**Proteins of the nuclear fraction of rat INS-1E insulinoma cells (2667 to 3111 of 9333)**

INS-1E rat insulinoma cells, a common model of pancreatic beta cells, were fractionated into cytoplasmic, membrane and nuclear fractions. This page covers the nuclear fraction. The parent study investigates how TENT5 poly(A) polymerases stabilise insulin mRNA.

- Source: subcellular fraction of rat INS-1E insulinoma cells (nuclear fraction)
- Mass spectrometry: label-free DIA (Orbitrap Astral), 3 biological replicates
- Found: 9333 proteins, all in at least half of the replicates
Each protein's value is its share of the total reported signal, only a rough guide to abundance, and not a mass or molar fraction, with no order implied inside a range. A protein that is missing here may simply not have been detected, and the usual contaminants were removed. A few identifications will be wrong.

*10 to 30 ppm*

| Gene name | Protein |
| --- | --- |
| AABR07046707.1 | Double-stranded RNA-binding protein Staufen homolog 2 |
| Abat | 4-aminobutyrate aminotransferase, mitochondrial |
| Abcb8 | Mitochondrial potassium channel ATP-binding subunit |
| Abcc1 | Multidrug resistance-associated protein 1 |
| Abcc4 | ATP binding cassette subfamily C member 4 |
| Abcf2 | ATP binding cassette subfamily F member 2 |
| Abhd12 | Lysophosphatidylserine lipase ABHD12 |
| Abhd16a | Phosphatidylserine lipase ABHD16A |
| Abhd17b | Alpha/beta hydrolase domain-containing protein 17B |
| Abraxas1 | BRCA1-A complex subunit Abraxas 1 |
| Acd | Adrenocortical dysplasia protein homolog |
| Acot8 | Acyl-coenzyme A thioesterase 8 |
| Actr5 | Actin-related protein 5 |
| Adss2 | Adenylosuccinate synthetase isozyme 2 |
| Aff4 | ALF transcription elongation factor 4 |
| Afg3l2 | AFG3 like matrix AAA peptidase subunit 2 |
| Ago1 | Protein argonaute-1 |
| Agpat3 | 1-acylglycerol-3-phosphate O-acyltransferase 3 |
| Ahsa2 | Activator of HSP90 ATPase homolog 2 |
| Anxa11 | Annexin |
| Apbb1 | Amyloid beta precursor protein binding family B member 1 |
| Arb2a | ARB2 cotranscriptional regulator A |
| Arfgap2 | ADP-ribosylation factor GTPase-activating protein 2 |
| Arhgdia | Rho GDP-dissociation inhibitor 1 |
| Arhgef40 | Rho guanine nucleotide exchange factor 40 |
| Arsb | Arylsulfatase B |
| Asah1 | Acid ceramidase |
| Ash2l | ASH2 like histone lysine methyltransferase complex subunit |
| Atp5f1c | ATP synthase F(1) complex subunit gamma, mitochondrial |
| B3galnt1 | UDP-GalNAc:beta-1,3-N-acetylgalactosaminyltransferase 1 |
| B3galt2 | Hexosyltransferase |
| B4galt1 | Beta-1,4-galactosyltransferase |
| Bacc1 | Similar to human chromosome 17 open reading frame 49 |
| Bag2 | BAG family molecular chaperone regulator 2 |
| Banf1 | Barrier-to-autointegration factor |
| Bckdha | 2-oxoisovalerate dehydrogenase subunit alpha, mitochondrial |
| Bcr | Breakpoint cluster region protein |
| Bmal1 | Basic helix-loop-helix ARNT-like protein 1 |
| Bptf | Bromodomain PHD finger transcription factor |
| Brd3 | Bromodomain containing 3 |
| Brpf3 | Bromodomain and PHD finger containing, 3 |
| Bud23 | 18S rRNA (guanine-N(7))-methyltransferase |
| C1h19orf47 | Uncharacterized protein C19orf47 homolog |
| C2cd4c | C2 calcium-dependent domain containing 4C |
| Cacna1b | Voltage-dependent N-type calcium channel subunit alpha-1B |
| Cacnb2 | Voltage-dependent L-type calcium channel subunit beta-2 |
| Cadm2 | Cell adhesion molecule 2 |
| Camk2g | calcium/calmodulin-dependent protein kinase |
| Cand1 | Cullin-associated NEDD8-dissociated protein 1 |
| Capn5 | Calpain-5 |
| Cc2d2a | Coiled-coil and C2 domain containing 2A |
| Ccdc12 | Coiled-coil domain containing 12 |
| Ccdc124 | Coiled-coil domain containing 124 |
| Ccm2 | CCM2 scaffold protein |
| Cd63 | CD63 antigen |
| Cdk5 | Cyclin-dependent kinase 5 |
| Cdt1 | DNA replication factor Cdt1 |
| Cdyl | Chromodomain Y-like |
| Celf3 | CUGBP Elav-like family member 3 |
| Cemip2 | hyaluronoglucosaminidase |
| Cenpf | Centromere protein F |
| Cenpp | Centromere protein P |
| Cenpt | Centromere protein T |
| Cep104 | Centrosomal protein of 104 kDa |
| Cers2 | Ceramide synthase 2 |
| Chd2 | Chromodomain helicase DNA binding protein 2 |
| Chid1 | Chitinase domain-containing protein 1 |
| Chlsn | Cholesin |
| Chpf2 | Hexosyltransferase |
| Chst11 | Carbohydrate sulfotransferase 11 |
| Ciz1 | CDKN1A interacting zinc finger protein 1 |
| Clcn3 | Chloride channel protein |
| Clk1 | dual-specificity kinase |
| Clpb | Mitochondrial disaggregase |
| Cnot10 | CCR4-NOT transcription complex subunit 10 |
| Cnot6l | poly(A)-specific ribonuclease |
| Cnpy3 | Protein canopy homolog 3 |
| Coil | Coilin |
| Col6a2 | Collagen alpha-2(VI) chain |
| Copg2 | Coatomer subunit gamma |
| Cstf2t | Cleavage stimulation factor subunit 2, tau variant |
| Cwc27 | Spliceosome-associated protein CWC27 homolog |
| Cwf19l2 | CWF19-like protein 2 |
| Cxxc1 | CXXC-type zinc finger protein 1 |
| Cyfip2 | Cytoplasmic FMR1-interacting protein |
| Cyp20a1 | Cytochrome P450, family 20, subfamily a, polypeptide 1 |
| Dcaf1 | DDB1 and CUL4 associated factor 1 |
| Dclre1b | 5' exonuclease Apollo |
| Dctn6 | Dynactin subunit 6 |
| Ddhd1 | DDHD domain containing 1 |
| Ddhd2 | DDHD domain containing 2 |
| Ddx25 | RNA helicase |
| Dennd1a | DENN domain containing 1A |
| Dhx38 | RNA helicase |
| Dis3 | DIS3 homolog, exosome endoribonuclease and 3'-5' exoribonuclease |
| Dlg3 | Discs large MAGUK scaffold protein 3 |
| Dlg5 | Disks large homolog 5 |
| Dlgap2 | Disks large-associated protein 2 |
| Dmac2 | Distal membrane-arm assembly complex protein 2 |
| Dnajb1 | DnaJ heat shock protein family (Hsp40) member B1 |
| Dnajc14 | DnaJ homolog subfamily C member 14 |
| Dnajc30 | DnaJ homolog subfamily C member 30, mitochondrial |
| Dnm1l | Dynamin-1-like protein |
| Dnm2 | Dynamin-2 |
| Dnmbp | Dynamin-binding protein |
| Dpf1 | Double PHD fingers 1 |
| Drg1 | Developmentally-regulated GTP-binding protein 1 |
| Dzank1 | Double zinc ribbon and ankyrin repeat-containing protein 1 |
| Ebf3 | Transcription factor COE3 |
| Echs1 | Enoyl-CoA hydratase, mitochondrial |
| Eepd1 | Endonuclease/exonuclease/phosphatase family domain-containing protein 1 |
| Eif1a | Eukaryotic translation initiation factor 4C |
| Emb | Embigin |
| Emc3 | ER membrane protein complex subunit 3 |
| Eml2 | EMAP like 2 |
| Eml6 | EMAP like 6 |
| Enpp2 | Autotaxin |
| Ep400 | E1A-binding protein p400 |
| Epb41l4b | Band 4.1-like protein 4B |
| Ercc3 | General transcription and DNA repair factor IIH helicase/translocase subunit XPB |
| Ercc4 | DNA repair endonuclease XPF |
| Eri3 | ERI1 exoribonuclease family member 3 |
| Esyt2 | Extended synaptotagmin-2 |
| Etfb | Electron transfer flavoprotein subunit beta |
| Exog | Exo/endonuclease G |
| Extl3 | Exostosin-like glycosyltransferase 3 |
| Fam20b | FAM20B, glycosaminoglycan xylosylkinase |
| Fam3c | Protein FAM3C |
| Fam50a | Family with sequence similarity 50, member A |
| Fam83h | Family with sequence similarity 83, member H |
| Fbxo28 | F-box protein 28 |
| Fbxo6 | F-box only protein 6 |
| Fhl2 | Four and a half LIM domains protein 2 |
| Fkbp11 | peptidylprolyl isomerase |
| Fkbp15 | peptidylprolyl isomerase |
| Fnbp4 | Formin binding protein 4 |
| Fndc3b | Fibronectin type III domain containing 3B |
| G6pc1 | Proteasome activator complex subunit 3 |
| G6pc3 | Glucose-6-phosphatase 3 |
| Gabpa | GA-binding protein alpha chain |
| Galc | Galactocerebrosidase |
| Galns | N-acetylgalactosamine-6-sulfatase |
| Gars1 | Glycine--tRNA ligase |
| Gas2l1 | Growth arrest-specific 2 like 1 |
| Gatm | Glycine amidinotransferase |
| Gcdh | Glutaryl-CoA dehydrogenase, mitochondrial |
| Gdi1 | Rab GDP dissociation inhibitor alpha |
| Gdi2 | Rab GDP dissociation inhibitor beta |
| Gemin4 | Gem (nuclear organelle) associated protein 4 |
| Ggh | Gamma-glutamyl hydrolase |
| Ggnbp2 | Gametogenetin-binding protein 2 |
| Git2 | ARF GTPase-activating protein GIT2 |
| Glipr2 | Golgi-associated plant pathogenesis-related protein 1 |
| Gmfb | Glia maturation factor beta |
| Gns | N-acetylglucosamine-6-sulfatase |
| Gosr2 | Golgi SNAP receptor complex member 2 |
| Gpi | Glucose-6-phosphate isomerase |
| Grb2 | Growth factor receptor-bound protein 2 |
| Gripap1 | GRIP1-associated protein 1 |
| Gtf2e2 | Transcription initiation factor IIE subunit beta |
| Gtf2h3 | General transcription factor IIH subunit 3 |
| Habp4 | Intracellular hyaluronan-binding protein 4 |
| Hccs | Holocytochrome c-type synthase |
| Hdac6 | Protein deacetylase HDAC6 |
| Hectd4 | HECT domain E3 ubiquitin protein ligase 4 |
| Hras | GTPase HRas |
| Hspa1l | Heat shock 70 kDa protein 1-like |
| Hycc2 | Hyccin PI4KA lipid kinase complex subunit 2 |
| Ilvbl | 2-hydroxyacyl-CoA lyase 2 |
| Itm2c | Integral membrane protein 2C |
| Jade1 | Protein Jade-1 |
| Jade2 | Jade family PHD finger 2 |
| Jakmip2 | Janus kinase and microtubule interacting protein 2 |
| Kat8 | Histone acetyltransferase KAT8 |
| Kctd3 | Potassium channel tetramerization domain containing 3 |
| Kdm4a | Lysine-specific demethylase 4A |
| Kdm4c | [histone H3]-trimethyl-L-lysine(9) demethylase |
| Kif14 | Kinesin-like protein KIF14 |
| Kif16b | Kinesin family member 16B |
| Kif5c | Kinesin heavy chain isoform 5C |
| Klc1 | Kinesin light chain 1 |
| Klhl24 | Kelch-like protein 24 |
| Klhl8 | Kelch-like family member 8 |
| Klhl9 | Kelch-like family member 9 |
| Kptn | KICSTOR complex protein kaptin |
| L3mbtl3 | L3MBTL histone methyl-lysine binding protein 3 |
| Lhx2 | LIM homeobox 2 |
| Lmf2 | Lipase maturation factor 2 |
| Lmtk2 | Serine/threonine-protein kinase LMTK2 |
| Lpcat4 | Lysophosphatidylcholine acyltransferase 4 |
| Lrch2 | Leucine rich repeats and calponin homology domain containing 2 |
| Lrch3 | Leucine rich repeats and calponin homology domain containing 3 |
| Lrch4 | Leucine rich repeats and calponin homology domain containing 4 |
| Lrig2 | Leucine-rich repeats and immunoglobulin-like domains protein 2 |
| Lrrc45 | Leucine rich repeat containing 45 |
| Lrrc4b | Leucine-rich repeat-containing protein 4B |
| Lrrc8a | Volume-regulated anion channel subunit LRRC8A |
| Magi1 | Membrane associated guanylate kinase, WW and PDZ domain containing 1 |
| Mapk8ip3 | Mitogen-activated protein kinase 8 interacting protein 3 |
| Mast1 | Microtubule-associated serine/threonine-protein kinase 1 |
| Mboat7 | Leukocyte receptor cluster member 4 |
| Mcrs1 | Microspherule protein 1 |
| Med1 | Mediator of RNA polymerase II transcription subunit 1 |
| Med17 | Mediator of RNA polymerase II transcription subunit 17 |
| Met | Hepatocyte growth factor receptor |
| Metap2 | Methionine aminopeptidase 2 |
| Mettl14 | N(6)-adenosine-methyltransferase non-catalytic subunit METTL14 |
| Mfsd1 | Lysosomal dipeptide transporter MFSD1 |
| Mgat5b | alpha-1,6-mannosyl-glycoprotein 6-beta-N-acetylglucosaminyltransferase |
| Mllt3 | MLLT3, super elongation complex subunit |
| Mms22l | Protein MMS22-like |
| Mmut | Methylmalonyl-CoA mutase, mitochondrial |
| Mpnd | MPN domain-containing protein |
| Mri1 | Methylthioribose-1-phosphate isomerase |
| Mrpl1 | Large ribosomal subunit protein uL1m |
| Mrpl10 | Large ribosomal subunit protein uL10m |
| Mrpl11 | Large ribosomal subunit protein uL11m |
| Mrpl13 | Mitochondrial ribosomal protein L13 |
| Mrpl14 | Large ribosomal subunit protein uL14m |
| Mrpl23 | Large ribosomal subunit protein uL23m |
| Mrpl27 | Mitochondrial ribosomal protein L27 |
| Mrpl28 | Large ribosomal subunit protein bL28m |
| Mrpl3 | Large ribosomal subunit protein uL3m |
| Mrpl40 | Large ribosomal subunit protein mL40 |
| Mrpl57 | Mitochondrial ribosomal protein L57 |
| Mrps21 | Mitochondrial ribosomal protein S21 |
| Mrps23 | Small ribosomal subunit protein mS23 |
| Mrps25 | Small ribosomal subunit protein mS25 |
| Mrps27 | Small ribosomal subunit protein mS27 |
| Mrps31 | Small ribosomal subunit protein mS31 |
| Mrps34 | SplA/ryanodine receptor domain and SOCS box containing 3 |
| Mrps35 | Mitochondrial ribosomal protein S35 |
| Mrps5 | Small ribosomal subunit protein uS5m |
| Mrps7 | Small ribosomal subunit protein uS7m |
| Mrps9 | Small ribosomal subunit protein uS9m |
| Mt-atp6 | ATP synthase F(0) complex subunit a |
| Mtfr1l | Mitochondrial fission regulator 1-like |
| Mthfd1l | Monofunctional C1-tetrahydrofolate synthase, mitochondrial |
| Muc13 | Mucin-13 |
| Mydgf | Myeloid-derived growth factor |
| Myo5a | Myosin VA |
| Myo5b | Unconventional myosin-Vb |
| Nabp2 | SOSS complex subunit B1 |
| Nacc1 | Nucleus accumbens-associated protein 1 |
| Nbr1 | NBR1, autophagy cargo receptor |
| Nckap1 | Nck-associated protein 1 |
| Ncor2 | Nuclear receptor co-repressor 2 |
| Ncstn | Nicastrin |
| Ndufaf6 | NADH dehydrogenase (ubiquinone) complex I, assembly factor 6 |
| Nectin3 | Nectin cell adhesion molecule 3 |
| Nelfa | Negative elongation factor complex member A |
| Neurod2 | Neurogenic differentiation factor |
| Nf1 | Neurofibromin |
| Nfkbil1 | NF-kappa-B inhibitor-like protein 1 |
| Nfya | Nuclear transcription factor Y subunit alpha |
| Nfyb | Nuclear transcription factor Y subunit beta |
| Nhp2 | H/ACA ribonucleoprotein complex subunit 2 |
| Nmnat1 | Nicotinamide-nucleotide adenylyltransferase |
| Nmt2 | Glycylpeptide N-tetradecanoyltransferase |
| Nol4l | Nucleolar protein 4-like |
| Nop10 | H/ACA ribonucleoprotein complex subunit 3 |
| Npnt | Nephronectin |
| Nprl2 | NPR2-like, GATOR1 complex subunit |
| Nr2f6 | Nuclear receptor subfamily 2 group F member 6 |
| Nrde2 | NRDE-2, necessary for RNA interference, domain containing |
| Nsdhl | Sterol-4-alpha-carboxylate 3-dehydrogenase, decarboxylating |
| Nsrp1 | Nuclear speckle splicing regulatory protein 1 |
| Ntmt1 | N-terminal Xaa-Pro-Lys N-methyltransferase 1 |
| P3h4 | Endoplasmic reticulum protein SC65 |
| Pced1b | PC-esterase domain containing 1B |
| Pcf11 | Pre-mRNA cleavage complex 2 protein Pcf11 |
| Pcmtd2 | Protein-L-isoaspartate (D-aspartate) O-methyltransferase domain containing 2 |
| Pdcd6 | Programmed cell death protein 6 |
| Pde9a | High affinity cGMP-specific 3',5'-cyclic phosphodiesterase 9A |
| Pebp1 | Phosphatidylethanolamine-binding protein 1 |
| Phc3 | Polyhomeotic homolog 3 |
| Phf21a | PHD finger protein 21A |
| Pip4p2 | Type 2 phosphatidylinositol 4,5-bisphosphate 4-phosphatase |
| Pitrm1 | Presequence protease, mitochondrial |
| Pkp4 | Plakophilin 4 |
| Plat | Tissue-type plasminogen activator |
| Plekhg6 | Pleckstrin homology and RhoGEF domain containing G6 |
| Pola1 | DNA polymerase |
| Polr2g | DNA-directed RNA polymerase II subunit RPB7 |
| Pop7 | Ribonuclease P protein subunit p20 |
| Ppm1d | Protein phosphatase, Mg2+/Mn2+ dependent, 1D |
| Ppp2r5a | Serine/threonine-protein phosphatase 2A 56 kDa regulatory subunit |
| Prdx2 | Peroxiredoxin-2 |
| Preb | Prolactin regulatory element-binding protein |
| Prkab1 | 5'-AMP-activated protein kinase subunit beta-1 |
| Prkrip1 | PRKR interacting protein 1 |
| Prps1l1 | ribose-phosphate diphosphokinase |
| Psma4 | Proteasome subunit alpha type-4 |
| Psma6 | Proteasome subunit alpha type-6 |
| Psma7 | Proteasome subunit alpha type-7 |
| Psmb4 | Proteasome subunit beta type-4 |
| Psmc2 | 26S proteasome regulatory subunit 7 |
| Psmc4 | 26S proteasome regulatory subunit 6B |
| Psmc6 | 26S proteasome regulatory subunit 10B |
| Psmd1 | 26S proteasome non-ATPase regulatory subunit 1 |
| Psmd13 | 26S proteasome non-ATPase regulatory subunit 13 |
| Psmd8 | 26S proteasome non-ATPase regulatory subunit 8 |
| Ptbp2 | Polypyrimidine tract-binding protein 2 |
| Ptdss1 | Phosphatidylserine synthase 1 |
| Ptgr3 | 15-oxoprostaglandin 13-reductase |
| Ptpmt1 | Phosphatidylglycerophosphatase and protein-tyrosine phosphatase 1 |
| Ptpn4 | Tyrosine-protein phosphatase non-receptor type |
| Ptprk | protein-tyrosine-phosphatase |
| Purg | Purine-rich element binding protein G |
| Pwp2 | Periodic tryptophan protein 2 homolog |
| Qpct | Glutaminyl-peptide cyclotransferase |
| Rab33b | small monomeric GTPase |
| Rab4a | Ras-related protein Rab-4A |
| Rabl2 | RAB, member of RAS oncogene family like 2 |
| Rai1 | Retinoic acid induced 1 |
| Rap1gds1 | Rap1 GTPase-GDP dissociation stimulator 1 |
| Rars2 | Probable arginine--tRNA ligase, mitochondrial |
| Rbbp5 | Retinoblastoma-binding protein 5 |
| Rbck1 | RanBP-type and C3HC4-type zinc finger-containing protein 1 |
| Rbm7 | RNA binding motif protein 7 |
| Rfc2 | Replication factor C subunit 2 |
| Rfc3 | Replication factor C subunit 3 |
| Rfc4 | Replication factor C subunit 4 |
| Rfx1 | Regulatory factor X1 |
| Rif1 | Telomere-associated protein RIF1 |
| Rlf | RLF zinc finger |
| Rmdn2 | Regulator of microtubule dynamics protein 2 |
| Rp9 | RP9, pre-mRNA splicing factor |
| Rpap3 | RNA polymerase II-associated protein 3 |
| Rreb1 | Ras-responsive element-binding protein 1 |
| Rsbn1 | Round spermatid basic protein 1 |
| Rspry1 | Ring finger and SPRY domain containing 1 |
| Rundc3b | RUN domain-containing protein 3B |
| Sacm1l | Phosphatidylinositol-3-phosphatase SAC1 |
| Samd1 | Sterile alpha motif domain containing 1 |
| Sar1b | Small COPII coat GTPase SAR1B |
| Sccpdh | Saccharopine dehydrogenase-like oxidoreductase |
| Scg3 | Secretogranin-3 |
| Scg5 | Neuroendocrine protein 7B2 |
| Scyl1 | N-terminal kinase-like protein |
| Sdhb | Succinate dehydrogenase [ubiquinone] iron-sulfur subunit, mitochondrial |
| Sec62 | Translocation protein SEC62 |
| Septin10 | Septin-10 |
| Sgpl1 | Sphingosine-1-phosphate lyase 1 |
| Shank3 | SH3 and multiple ankyrin repeat domains protein 3 |
| Slc12a2 | Solute carrier family 12 member 2 |
| Slc25a15 | Mitochondrial ornithine transporter 1 |
| Slc25a19 | Solute carrier family 25 member 19 |
| Slc25a2 | Transcription initiation factor TFIID subunit 7 |
| Slc25a25 | Solute carrier family 25 member 25 |
| Slc30a7 | Zinc transporter 7 |
| Slc35b2 | Adenosine 3'-phospho 5'-phosphosulfate transporter 1 |
| Slc37a4 | Solute carrier family 37 member 4 |
| Slc38a10 | Solute carrier family 38 member 10 |
| Slc9a1 | Sodium/hydrogen exchanger 1 |
| Slx4 | Structure-specific endonuclease subunit SLX4 |
| Smad2 | Mothers against decapentaplegic homolog 2 |
| Smc4 | Structural maintenance of chromosomes protein |
| Smg8 | Nonsense-mediated mRNA decay factor SMG8 |
| Snap25 | Synaptosomal-associated protein 25 |
| Snca | Alpha-synuclein |
| Snph | Syntaphilin |
| Snx16 | Sorting nexin-16 |
| Sptan1 | Spectrin alpha chain, non-erythrocytic 1 |
| Sqle | Squalene monooxygenase |
| Srp14 | Signal recognition particle 14 kDa protein |
| Stim1 | Stromal interaction molecule 1 |
| Stmn2 | Stathmin-2 |
| Stra6l | Hypothetical LOC298077 |
| Stx12 | Syntaxin-12 |
| Stx3 | Syntaxin-3 |
| Syf2 | Pre-mRNA-splicing factor SYF2 |
| Synpo | Myozenin 3 |
| Syvn1 | RING-type E3 ubiquitin transferase |
| Taf2 | Transcription initiation factor TFIID subunit 2 |
| Tamm41 | Phosphatidate cytidylyltransferase, mitochondrial |
| Tbrg4 | FAST kinase domain-containing protein 4 |
| Tcf20 | Transcription factor 20 |
| Tdrd3 | Tudor domain-containing protein 3 |
| Thg1l | Probable tRNA(His) guanylyltransferase |
| Thoc6 | THO complex subunit 6 homolog |
| Timm44 | Mitochondrial import inner membrane translocase subunit TIM44 |
| Tinf2 | TERF1 interacting nuclear factor 2 |
| Tlcd3b | TLC domain containing 3B |
| Tm9sf1 | Transmembrane 9 superfamily member 1 |
| Tmem167a | Protein kish |
| Tmem43 | Transmembrane protein 43 |
| Tmlhe | Trimethyllysine dioxygenase, mitochondrial |
| Tnk2 | Activated CDC42 kinase 1 |
| Tns2 | Eukaryotic translation initiation factor 4B |
| Tor2a | Torsin-2A |
| Tpd52l2 | Tumor protein D54 |
| Tpgs1 | Tubulin polyglutamylase complex subunit 1 |
| Tpm1 | Tropomyosin alpha-1 chain |
| Tpst2 | Protein-tyrosine sulfotransferase |
| Trappc14 | Trafficking protein particle complex subunit 14 |
| Trappc5 | Trafficking protein particle complex subunit 5 |
| Trim25 | E3 ubiquitin/ISG15 ligase TRIM25 |
| Trim5 | Tripartite motif-containing 5 |
| Tsn | Translin |
| Ttc21b | Tetratricopeptide repeat domain 21B |
| Tubgcp3 | Tubulin gamma complex component 3 |
| Tvp23b | Golgi apparatus membrane protein TVP23 homolog |
| Txn | Thioredoxin |
| Tyk2 | Tyrosine-protein kinase |
| Ubap2 | Ubiquitin-associated protein 2 |
| Ubr5 | E3 ubiquitin-protein ligase UBR5 |
| Ubxn4 | UBX domain-containing protein 4 |
| Ubxn6 | UBX domain protein 6 |
| Usp30 | Ubiquitin carboxyl-terminal hydrolase 30 |
| Usp9x | ubiquitinyl hydrolase 1 |
| Utp23 | UTP23, small subunit processome component |
| Vamp7 | Vesicle-associated membrane protein 7 |
| Vamp8 | Vesicle-associated membrane protein 8 |
| Vars1 | Valine--tRNA ligase |
| Vldlr | Very low-density lipoprotein receptor |
| Vps13c | Vacuolar protein sorting 13 homolog C |
| Vps26a | Vacuolar protein sorting-associated protein 26A |
| Vps33a | Vacuolar protein sorting-associated protein 33A |
| Vsig10 | V-set and immunoglobulin domain containing 10 |
| Wdr20 | WD repeat domain 20 |
| Wdr3 | WD repeat domain 3 |
| Wdr76 | WD repeat-containing protein 76 |
| Wdr83 | WD repeat domain-containing protein 83 |
| Wtap | Pre-mRNA-splicing regulator WTAP |
| Xrn1 | 5'-3' exoribonuclease 1 |
| Yars1 | Tyrosine--tRNA ligase |
| Yeats4 | YEATS domain-containing protein 4 |
| Yipf4 | Protein YIPF4 |
| Yipf5 | Yip1 domain family, member 5 |
| Ythdf1 | YTH domain-containing family protein |
| Ythdf3 | YTH domain-containing family protein |
| Yy1 | Transcription factor YY2 |
| Zbtb4 | Zinc finger and BTB domain-containing protein 4 |
| Zbtb41 | Zinc finger and BTB domain containing 41 |
| Zc3h6 | Zinc finger CCCH type containing 6 |
| Zc3h7a | Zinc finger CCCH type containing 7 A |
| Zfp532 | Zinc finger protein 532 |
| Zfp771 | Zinc finger protein 771 |
| Zfp94 | Zinc finger protein 94 |
| Znf260 | Zinc finger protein 260 |
| Znf652 | Zinc finger protein 652 |
| Znrd2 | Zinc ribbon domain containing 2 |
| Zw10 | Centromere/kinetochore protein zw10 homolog |
| Zyg11b | Zyg-11 family member B, cell cycle regulator |